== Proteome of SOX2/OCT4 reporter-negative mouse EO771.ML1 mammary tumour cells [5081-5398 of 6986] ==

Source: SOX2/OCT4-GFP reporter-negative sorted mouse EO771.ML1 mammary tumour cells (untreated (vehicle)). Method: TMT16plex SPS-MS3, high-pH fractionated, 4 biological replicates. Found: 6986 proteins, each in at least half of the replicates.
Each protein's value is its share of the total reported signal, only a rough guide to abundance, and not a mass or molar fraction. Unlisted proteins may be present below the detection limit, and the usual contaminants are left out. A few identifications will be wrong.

Rank,Symbol,Share (ppm)
5081,Pip5k1a,34
5082,Asxl2,34
5083,Rrad,34
5084,Cops8,34
5085,Hmgn3,34
5086,Abi2,34
5087,Card6,34
5088,Pdss1,34
5089,Kcmf1,34
5090,Arhgef10l,34
5091,Bcl9l,34
5092,Sncb,34
5093,Zmat3,34
5094,Fads3,34
5095,Rab24,34
5096,Rnaseh1,34
5097,Sac3d1,34
5098,Hdac7,34
5099,Ntmt1,34
5100,Ppox,34
5101,Ash1l,34
5102,Dusp12,34
5103,Bloc1s2,33
5104,Creb1,33
5105,Mnt,33
5106,Zfx,33
5107,Retsat,33
5108,Mcts2,33
5109,Spry4,33
5110,Ube2g2,33
5111,Ift80,33
5112,Paip1,33
5113,Metap1d,33
5114,Prl14l,33
5115,Pcsk9,33
5116,Tspan4,33
5117,Mtrr,33
5118,Bcl7a,33
5119,Osbpl2,33
5120,Ets1,33
5121,Jagn1,33
5122,Pyroxd1,33
5123,Ahcyl2,33
5124,Ears2,33
5125,Tcf3,33
5126,2310011J03Rik,33
5127,Mcph1,33
5128,Ankrd50,33
5129,Dhrs4,33
5130,Spc24,33
5131,Inpp5b,33
5132,Mrpl23,33
5133,Tmem97,33
5134,Rmi1,33
5135,Zfp91,33
5136,Med8,33
5137,Antxr2,33
5138,Gfm2,33
5139,Nmes1,33
5140,Vti1b,33
5141,Bloc1s5,33
5142,Glrx5,33
5143,Rab27b,33
5144,Misp,33
5145,Kyat3,33
5146,Thap12,33
5147,Fbxl8,33
5148,Trafd1,33
5149,Nmnat1,33
5150,Nit1,33
5151,Nedd8,33
5152,Zkscan1,33
5153,Pald1,33
5154,Ythdc1,33
5155,Zfp948,33
5156,Alas1,33
5157,Ap1ar,32
5158,Klc4,32
5159,Sh3d19,32
5160,Mpv17,32
5161,Gabpb2,32
5162,Timmdc1,32
5163,Avl9,32
5164,Ccdc77,32
5165,Rilpl2,32
5166,Commd10,32
5167,Csnk1g1,32
5168,Mis12,32
5169,Txndc17,32
5170,Plp2,32
5171,Bloc1s1,32
5172,Arv1,32
5173,Pfdn4,32
5174,Timm22,32
5175,4732418C07Rik,32
5176,Pde4a,32
5177,Zfp593,32
5178,Slc9a6,32
5179,Reep3,32
5180,Mpc2,32
5181,Ddt,32
5182,Atp2b2,32
5183,Atr,32
5184,Ssfa2,32
5185,Chd9,32
5186,Rhbdf2,32
5187,Fam162a,32
5188,Nrde2,32
5189,Dip2c,32
5190,Dusp4,32
5191,Plcd1,32
5192,Phkb,32
5193,Dsn1,32
5194,Taok3,32
5195,Mafk,32
5196,Ccdc126,32
5197,Glul,32
5198,Hdhd3,32
5199,Ccdc134,32
5200,Foxo3,32
5201,Trir,32
5202,Lipg,32
5203,Jun,32
5204,Alms1,32
5205,Dcbld2,32
5206,Mknk1,32
5207,Fig4,32
5208,Ugt1a7,32
5209,Tefm,32
5210,Adh7,31
5211,Golm1,31
5212,Arl8b,31
5213,Stambp,31
5214,Snx30,31
5215,Mpzl1,31
5216,Inpp5f,31
5217,Pear1,31
5218,2410002F23Rik,31
5219,Fbh1,31
5220,Cep250,31
5221,Unc93b1,31
5222,Tada3,31
5223,Klrg2,31
5224,Mtrfr,31
5225,Eif2d,31
5226,Dag1,31
5227,Ostc,31
5228,Tmem63b,31
5229,Jmy,31
5230,Snapin,31
5231,Scrn3,31
5232,Mrps16,31
5233,Cav2,31
5234,Bmpr2,31
5235,Pik3r1,31
5236,Tbc1d10b,31
5237,Lrrk1,31
5238,Col16a1,31
5239,Rchy1,31
5240,Krit1,31
5241,Rara,31
5242,Ndor1,31
5243,Ppil1,31
5244,Aktip,31
5245,Ppp2r5c,31
5246,Ftsj1,31
5247,Cic,31
5248,Cks1b,31
5249,Cfap298,31
5250,Spice1,30
5251,Pibf1,30
5252,Emc10,30
5253,Usp40,30
5254,Dtnb,30
5255,Stard4,30
5256,Rwdd4,30
5257,Slbp,30
5258,Tmem120a,30
5259,Arl4c,30
5260,Dom3z,30
5261,Adissp,30
5262,Fam172a,30
5263,Vsig10,30
5264,Pld1,30
5265,Sap30,30
5266,Tpk1,30
5267,Top3b,30
5268,Runx2,30
5269,Rlf,30
5270,Ifrd2,30
5271,Ext2,30
5272,Tdrd3,30
5273,Gse1,30
5274,Znf655,30
5275,Ring1,30
5276,Rin3,30
5277,Stard13,30
5278,L3mbtl2,30
5279,Zmynd19,30
5280,Fxn,30
5281,Copz2,30
5282,Stk25,30
5283,Sfrs18,30
5284,Kif13a,30
5285,AI314976,30
5286,Plat,30
5287,Pask,30
5288,Slc19a2,30
5289,Plekhf2,30
5290,Loh12cr1,30
5291,Mrpl47,30
5292,Ctbp2,30
5293,Rit1,30
5294,Cep44,30
5295,Lmbrd1,30
5296,Sco2,30
5297,Cacul1,30
5298,Zfpm1,30
5299,Hspa1l,30
5300,D17H6S56E-5,30
5301,Lpin3,30
5302,Tmed3,30
5303,Ing1,30
5304,Procr,30
5305,Coa8,30
5306,Myo19,30
5307,Trappc10,30
5308,2700062C07Rik,30
5309,Serinc3,30
5310,Supt7l,30
5311,Ggnbp2,29
5312,Necap1,29
5313,Ccdc117,29
5314,Elfn2,29
5315,Rab19,29
5316,Hmces,29
5317,Slc35a3,29
5318,Ubl4,29
5319,Nr2c2ap,29
5320,Tram2,29
5321,Rfxap,29
5322,Polr2j,29
5323,Sp2,29
5324,Ormdl3,29
5325,Cgrrf1,29
5326,Pecr,29
5327,Repin1,29
5328,Kif21b,29
5329,Trappc4,29
5330,Ptcd2,29
5331,Crls1,29
5332,Arsa,29
5333,Commd5,29
5334,Rexo2,29
5335,Rnf13,29
5336,Rttn,29
5337,Cd40,29
5338,Flrt2,29
5339,Pex13,29
5340,Ralgapa2,29
5341,Riox1,29
5342,Ankrd39,29
5343,Pten,29
5344,Poglut3,29
5345,Slc39a10,29
5346,Ttc9c,29
5347,Csf1,29
5348,Polr3d,28
5349,Abcg1,28
5350,Rbm15b,28
5351,Spin1,28
5352,Rida,28
5353,Armc1,28
5354,Zkscan3,28
5355,Zfp219,28
5356,Hscb,28
5357,Fam160a2,28
5358,Map4k3,28
5359,Ndfip2,28
5360,Pcgf6,28
5361,Atpif1,28
5362,Pcyox1l,28
5363,Ap1s1,28
5364,Gm3839,28
5365,Rps26,28
5366,Pex19,28
5367,Eif4e2,28
5368,Arhgef17,28
5369,Il6ra,28
5370,Npc1,28
5371,Med15,28
5372,Tspan9,28
5373,Mtr,28
5374,Epb4.1l2,28
5375,Mrpl32,28
5376,Gng12,28
5377,Pex26,28
5378,Wdtc1,28
5379,Fut11,28
5380,Gtf2h2,28
5381,Chmp2a,28
5382,Xrcc5,28
5383,Sept8,28
5384,Taf12,28
5385,Cinp,28
5386,Pank2,28
5387,Kifc3,28
5388,Cspp1,28
5389,Rbms3,28
5390,Rtn4ip1,28
5391,Ctif,28
5392,Gemin6,28
5393,Ccdc97,28
5394,Caskin2,28
5395,Fn3krp,28
5396,Ube2cbp,28
5397,Fam120c,28
5398,Hgsnat,28